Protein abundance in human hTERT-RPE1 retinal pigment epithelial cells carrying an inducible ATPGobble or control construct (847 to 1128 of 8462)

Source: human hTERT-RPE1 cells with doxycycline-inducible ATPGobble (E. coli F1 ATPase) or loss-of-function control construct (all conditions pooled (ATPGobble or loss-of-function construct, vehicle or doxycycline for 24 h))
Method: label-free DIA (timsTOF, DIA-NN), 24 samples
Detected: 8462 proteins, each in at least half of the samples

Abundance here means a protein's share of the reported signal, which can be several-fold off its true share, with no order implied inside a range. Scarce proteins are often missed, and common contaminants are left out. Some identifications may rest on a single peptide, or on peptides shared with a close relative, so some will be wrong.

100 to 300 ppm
symbol,description
ACADVL,"Very long-chain specific acyl-CoA dehydrogenase, mitochondrial"
ACAT2,"Acetyl-CoA acetyltransferase, cytosolic"
ACOX1,Peroxisomal acyl-coenzyme A oxidase 1
ACP1,Low molecular weight phosphotyrosine protein phosphatase
ACSL4,Long-chain-fatty-acid--CoA ligase 4
ADSL,Adenylosuccinate lyase
AHCYL1,S-adenosylhomocysteine hydrolase-like protein 1
AHSA1,Activator of 90 kDa heat shock protein ATPase homolog 1
AIMP1,Aminoacyl tRNA synthase complex-interacting multifunctional protein 1
AIP,AH receptor-interacting protein
AK2,"Adenylate kinase 2, mitochondrial"
AKAP12,A-kinase anchor protein 12
AKR7A2,Aflatoxin B1 aldehyde reductase member 2
ALDH7A1,Alpha-aminoadipic semialdehyde dehydrogenase
ANKRD17,Ankyrin repeat domain-containing protein 17
ANP32A,Acidic leucine-rich nuclear phosphoprotein 32 family member A
ANXA4,Annexin A4
AP1G1,AP-1 complex subunit gamma-1
AP2S1,AP-2 complex subunit sigma
APEX1,DNA repair nuclease/redox regulator APEX1
API5,Apoptosis inhibitor 5
ARF5,ADP-ribosylation factor 5
ARL1,ADP-ribosylation factor-like protein 1
ARL3,ADP-ribosylation factor-like protein 3
ARPC1A,Actin-related protein 2/3 complex subunit 1A
ARPC5L,Actin-related protein 2/3 complex subunit 5-like protein
ASPH,Aspartyl/asparaginyl beta-hydroxylase
ATP2B4,Plasma membrane calcium-transporting ATPase 4
ATP5F1C,"ATP synthase F(1) complex subunit gamma, mitochondrial"
ATP5F1D,"ATP synthase F(1) complex subunit delta, mitochondrial"
ATP6V1E1,V-type proton ATPase subunit E 1
ATP6V1G1,V-type proton ATPase subunit G 1
BAG2,BAG family molecular chaperone regulator 2
BAG3,BAG family molecular chaperone regulator 3
BLVRA,Biliverdin reductase A
BLVRB,Flavin reductase (NADPH)
BOLA2,BolA-like protein 2
BZW2,eIF5-mimic protein 1
C11orf98,Uncharacterized protein C11orf98
C1QBP,"Complement component 1 Q subcomponent-binding protein, mitochondrial"
CAD,Multifunctional protein CAD
CAP2,Adenylyl cyclase-associated protein 2
CAPN1,Calpain-1 catalytic subunit
CARHSP1,Calcium-regulated heat-stable protein 1
CAT,Catalase
CAV1,Caveolin-1
CBX1,Chromobox protein homolog 1
CCAR2,Cell cycle and apoptosis regulator protein 2
CCDC124,Coiled-coil domain-containing protein 124
CD81,CD81 antigen
CD9,CD9 antigen
CHD4,Chromodomain-helicase-DNA-binding protein 4
CHMP2B,Charged multivesicular body protein 2b
CHMP5,Charged multivesicular body protein 5
CLNS1A,Methylosome subunit pICln
CLTB,Clathrin light chain B
CNBP,CCHC-type zinc finger nucleic acid binding protein
CNDP2,Cytosolic non-specific dipeptidase
CNP,"2',3'-cyclic-nucleotide 3'-phosphodiesterase"
COMT,Catechol O-methyltransferase
COPS3,COP9 signalosome complex subunit 3
COPS4,COP9 signalosome complex subunit 4
COPS5,COP9 signalosome complex subunit 5
CPNE1,Copine-1
CPSF7,Cleavage and polyadenylation specificity factor subunit 7
CRTAP,Cartilage-associated protein
CSNK2A1,Casein kinase II subunit alpha
CTNNB1,Catenin beta-1
CTNND1,Catenin delta-1
CYFIP1,Cytoplasmic FMR1-interacting protein 1
DAZAP1,DAZ-associated protein 1
DCTN1,Dynactin subunit 1
DDAH1,"N(G),N(G)-dimethylarginine dimethylaminohydrolase 1"
DDOST,Dolichyl-diphosphooligosaccharide--protein glycosyltransferase 48 kDa subunit
DDX1,ATP-dependent RNA helicase DDX1
DDX19B,ATP-dependent RNA helicase DDX19B
DDX46,Probable ATP-dependent RNA helicase DDX46
DNM1L,Dynamin-1-like protein
DOCK5,Dedicator of cytokinesis protein 5
DRG1,Developmentally-regulated GTP-binding protein 1
DTYMK,Thymidylate kinase
DYNC1LI2,Cytoplasmic dynein 1 light intermediate chain 2
ECI2,Enoyl-CoA delta isomerase 2
EDF1,Endothelial differentiation-related factor 1
EFTUD2,116 kDa U5 small nuclear ribonucleoprotein component
EHD1,EH domain-containing protein 1
EIF2A,Eukaryotic translation initiation factor 2A
EIF3J,Eukaryotic translation initiation factor 3 subunit J
EIF4G2,Eukaryotic translation initiation factor 4 gamma 2
ELOB,Elongin-B
ENKD1,Enkurin domain-containing protein 1
EPHA2,Ephrin type-A receptor 2
ERLIN2,Erlin-2
ERO1A,ERO1-like protein alpha
ESYT1,Extended synaptotagmin-1
ETFA,"Electron transfer flavoprotein subunit alpha, mitochondrial"
ETFB,Electron transfer flavoprotein subunit beta
FARSA,Phenylalanine--tRNA ligase alpha subunit
FBLL1,RNA 2'-O-methyltransferase FBLL1
FBXL15,F-box/LRR-repeat protein 15
FDPS,Farnesyl pyrophosphate synthase
FEN1,Flap endonuclease 1
FKBP2,Peptidyl-prolyl cis-trans isomerase FKBP2
FLII,Protein flightless-1 homolog
FUS,RNA-binding protein FUS
GBE1,"1,4-alpha-glucan-branching enzyme"
GBF1,Golgi-specific brefeldin A-resistance guanine nucleotide exchange factor 1
GCN1,Stalled ribosome sensor GCN1
GLG1,Golgi apparatus protein 1
GLUD1,"Glutamate dehydrogenase 1, mitochondrial"
GMEB2,Glucocorticoid modulatory element-binding protein 2
GMFB,Glia maturation factor beta
GMPS,GMP synthase [glutamine-hydrolyzing]
GNB2,Guanine nucleotide-binding protein G(I)/G(S)/G(T) subunit beta-2
GNS,N-acetylglucosamine-6-sulfatase
GORASP2,Golgi reassembly-stacking protein 2
GPD2,"Glycerol-3-phosphate dehydrogenase, mitochondrial"
GPS1,COP9 signalosome complex subunit 1
GPX1,Glutathione peroxidase 1
GRHPR,Glyoxylate reductase/hydroxypyruvate reductase
GSN,Gelsolin
GSTM3,Glutathione S-transferase Mu 3
HARS1,"Histidine--tRNA ligase, cytoplasmic"
HAT1,Histone acetyltransferase type B catalytic subunit
HDAC1,Histone deacetylase 1
HEBP1,Heme-binding protein 1
HERC4,Probable E3 ubiquitin-protein ligase HERC4
HGS,Hepatocyte growth factor-regulated tyrosine kinase substrate
HNRNPLL,Heterogeneous nuclear ribonucleoprotein L-like
HSD17B10,3-hydroxyacyl-CoA dehydrogenase type-2
HSD17B12,Very-long-chain 3-oxoacyl-CoA reductase
IDH1,Isocitrate dehydrogenase [NADP] cytoplasmic
IGF2BP2,Insulin-like growth factor 2 mRNA-binding protein 2
IGF2BP3,Insulin-like growth factor 2 mRNA-binding protein 3
IPO4,Importin-4
IPO9,Importin-9
JUP,Junction plakoglobin
KLC1,Kinesin light chain 1
KLC2,Kinesin light chain 2
KNOP1,Lysine-rich nucleolar protein 1
KPNA6,Importin subunit alpha-7
LAMP1,Lysosome-associated membrane glycoprotein 1
LAP3,Cytosol aminopeptidase
LARS1,"Leucine--tRNA ligase, cytoplasmic"
LGALS3,Galectin-3
LIMS1,LIM and senescent cell antigen-like-containing domain protein 1
LRPPRC,"Leucine-rich PPR motif-containing protein, mitochondrial"
LRRC47,Leucine-rich repeat-containing protein 47
LSM8,U6 snRNA-associated Sm-like protein LSm8
LUC7L2,Putative RNA-binding protein Luc7-like 2
LYN,Tyrosine-protein kinase Lyn
MACF1,"Microtubule-actin cross-linking factor 1, isoforms 1/2/3/4/5"
MAP2K1,Dual specificity mitogen-activated protein kinase kinase 1
MCM2,DNA replication licensing factor MCM2
MCM4,DNA replication licensing factor MCM4
MCM5,DNA replication licensing factor MCM5
MCTS1,Malignant T-cell-amplified sequence 1
MDN1,Midasin
METAP1,Methionine aminopeptidase 1
METAP2,Methionine aminopeptidase 2
MGST1,Microsomal glutathione S-transferase 1
MPDU1,Mannose-P-dolichol utilization defect 1 protein
MRPL12,Large ribosomal subunit protein bL12m
MT-CO2,Cytochrome c oxidase subunit 2
MYEF2,Myelin expression factor 2
MYH10,Myosin-10
MYLK,"Myosin light chain kinase, smooth muscle"
MYO18A,Unconventional myosin-XVIIIa
NAA10,N-alpha-acetyltransferase 10
NAA15,"N-alpha-acetyltransferase 15, NatA auxiliary subunit"
NAA50,N-alpha-acetyltransferase 50
NAE1,NEDD8-activating enzyme E1 regulatory subunit
NAMPT,Nicotinamide phosphoribosyltransferase
NAPA,Alpha-soluble NSF attachment protein
NHLRC2,NHL repeat-containing protein 2
NIT1,Deaminated glutathione amidase
NIT2,Omega-amidase NIT2
NOP58,Nucleolar protein 58
NSF,Vesicle-fusing ATPase
NSFL1C,NSFL1 cofactor p47
NUCB2,Nucleobindin-2
NUDT5,ADP-sugar pyrophosphatase
NUMA1,Nuclear mitotic apparatus protein 1
OXSR1,Serine/threonine-protein kinase OSR1
PACSIN2,Protein kinase C and casein kinase substrate in neurons protein 2
PALLD,Palladin
PALM2AKAP2,PALM2-AKAP2 fusion protein
PARP1,Poly [ADP-ribose] polymerase 1
PCMT1,Protein-L-isoaspartate(D-aspartate) O-methyltransferase
PDCD6,Programmed cell death protein 6
PDLIM4,PDZ and LIM domain protein 4
PFAS,Phosphoribosylformylglycinamidine synthase
PFDN1,Prefoldin subunit 1
PFDN4,Prefoldin subunit 4
PGM1,Phosphoglucomutase-1
PGM3,Phosphoacetylglucosamine mutase
PHPT1,14 kDa phosphohistidine phosphatase
PIN1,Peptidyl-prolyl cis-trans isomerase NIMA-interacting 1
PLOD1,"Procollagen-lysine,2-oxoglutarate 5-dioxygenase 1"
PLP2,Proteolipid protein 2
POLR1A,DNA-directed RNA polymerase I subunit RPA1
PPA2,"Inorganic pyrophosphatase 2, mitochondrial"
PPL,Periplakin
PPM1G,Protein phosphatase 1G
PPP1CC,Serine/threonine-protein phosphatase PP1-gamma catalytic subunit
PPP1R12A,Protein phosphatase 1 regulatory subunit 12A
PPP3CA,Protein phosphatase 3 catalytic subunit alpha
PRKDC,DNA-dependent protein kinase catalytic subunit
PSIP1,PC4 and SFRS1-interacting protein
PTPA,Serine/threonine-protein phosphatase 2A activator
PUF60,Poly(U)-binding-splicing factor PUF60
R3HDM1,R3H domain-containing protein 1
RAB6A,Ras-related protein Rab-6A
RALB,Ras-related protein Ral-B
RAP1B,Ras-related protein Rap-1b
RCC1,Regulator of chromosome condensation
RNPEP,Aminopeptidase B
RNPS1,RNA-binding protein with serine-rich domain 1
RO60,RNA-binding protein RO60
RPA1,Replication protein A 70 kDa DNA-binding subunit
RPN2,Dolichyl-diphosphooligosaccharide--protein glycosyltransferase subunit 2
RPS27,Small ribosomal subunit protein eS27
RSL1D1,Ribosomal L1 domain-containing protein 1
SAE1,SUMO-activating enzyme subunit 1
SAR1B,Small COPII coat GTPase SAR1B
SARS1,"Serine--tRNA ligase, cytoplasmic"
SBDS,Ribosome maturation protein SBDS
SDC1,Syndecan-1
SDF4,45 kDa calcium-binding protein
SERPINB2,Plasminogen activator inhibitor 2
SF3A1,Splicing factor 3A subunit 1
SF3A3,Splicing factor 3A subunit 3
SF3B1,Splicing factor 3B subunit 1
SGTA,Small glutamine-rich tetratricopeptide repeat-containing protein alpha
SH3GL1,Endophilin-A2
SH3GLB1,Endophilin-B1
SHMT2,"Serine hydroxymethyltransferase, mitochondrial"
SKP1,S-phase kinase-associated protein 1
SLC1A5,Neutral amino acid transporter B(0)
SLC25A4,ADP/ATP translocase 1
SNRPA1,U2 small nuclear ribonucleoprotein A'
SNX3,Sorting nexin-3
SNX6,Sorting nexin-6
SRI,Sorcin
SRP68,Signal recognition particle subunit SRP68
SRP72,Signal recognition particle subunit SRP72
SRSF9,Serine/arginine-rich splicing factor 9
SSR4,Translocon-associated protein subunit delta
STAM,Signal transducing adapter molecule 1
STX7,Syntaxin-7
SUB1,Activated RNA polymerase II transcriptional coactivator p15
SUCLG1,"Succinate--CoA ligase [ADP/GDP-forming] subunit alpha, mitochondrial"
SUGT1,Protein SGT1 homolog
SUPT16H,FACT complex subunit SPT16
TAX1BP3,Tax1-binding protein 3
TBCB,Tubulin-folding cofactor B
TBL3,Transducin beta-like protein 3
TFRC,Transferrin receptor protein 1
TM9SF3,Transmembrane 9 superfamily member 3
TMED10,Transmembrane emp24 domain-containing protein 10
TMED9,Transmembrane emp24 domain-containing protein 9
TPR,Nucleoprotein TPR
TRAPPC3,Trafficking protein particle complex subunit 3
TRMT112,Multifunctional methyltransferase subunit TRM112-like protein
TSN,Translin
TUT4,Terminal uridylyltransferase 4
TWF1,Twinfilin-1
TXNDC12,Thioredoxin domain-containing protein 12
UBE2D1,Ubiquitin-conjugating enzyme E2 D1
UBE2I,SUMO-conjugating enzyme UBC9
UBE2M,NEDD8-conjugating enzyme Ubc12
UCHL3,Ubiquitin carboxyl-terminal hydrolase isozyme L3
UFD1,Ubiquitin recognition factor in ER-associated degradation protein 1
UGGT1,UDP-glucose:glycoprotein glucosyltransferase 1
UPF1,Regulator of nonsense transcripts 1
VAMP3,Vesicle-associated membrane protein 3
VARS1,Valine--tRNA ligase
VBP1,Prefoldin subunit 3
VCAN,Versican core protein
VKORC1,Vitamin K epoxide reductase complex subunit 1
VPS4B,Vacuolar protein sorting-associated protein 4B
ZNF324B,Zinc finger protein 324B